== LCMT1 – Leucine carboxyl methyltransferase 1 homolog, Arabidopsis thaliana [Q8VY08] ==

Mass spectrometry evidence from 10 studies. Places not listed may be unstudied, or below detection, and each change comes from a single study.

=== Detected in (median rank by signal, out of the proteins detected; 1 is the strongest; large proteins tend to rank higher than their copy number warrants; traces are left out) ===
  seedling | rank 2600 of 5500 (2 studies, 2400 to 2800)
  root | rank 3100 of 6600 (5 studies, 2400 to 4400)
  seed | rank 4700 of 7800 (1 study)

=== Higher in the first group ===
  Arabidopsis thaliana Col-0 plants | carbon starvation vs control with carbon | 3.2x (n=4)

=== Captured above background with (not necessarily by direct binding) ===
  streptavidin pull-downs from roots of Arabidopsis thaliana seedlings fed biotin | CASP1-TurboID vs cytosolic TurboID | 6x (n=3)
  streptavidin pull-downs from roots of Arabidopsis thaliana seedlings fed biotin | CASP1-TurboID vs plasma membrane TurboID (SYP122) | quantified only in CASP1-TurboID (n=3)